**si:ch211-256m1.8 (Isoaspartyl peptidase/L-asparaginase) in Danio rerio [E7FA20]**

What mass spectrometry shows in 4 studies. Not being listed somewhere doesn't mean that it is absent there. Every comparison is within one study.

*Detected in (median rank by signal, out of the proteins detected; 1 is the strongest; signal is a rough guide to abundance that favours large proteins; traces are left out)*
larva; #1900 of 6000 (1 study)
larval trunk; #2100 of 5700 (1 study)
embryo; #2600 of 7700 (1 study)
eye; #1800 of 2700 (1 study)